# Chlorocebus sabaeus GPATCH8 – G-patch domain containing 8

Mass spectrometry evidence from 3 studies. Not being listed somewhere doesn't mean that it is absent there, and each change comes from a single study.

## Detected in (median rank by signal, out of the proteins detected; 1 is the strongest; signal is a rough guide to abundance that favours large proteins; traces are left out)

Vero E6 cells (Chlorocebus sabaeus with Severe acute respiratory syndrome coronavirus 2) [#2900 of 5200 (2 studies, 2600 to 3100)]
Vero E6 cells [#3300 of 6100 (1 study)]
COS-7 cells [#4800 of 7900 (1 study)]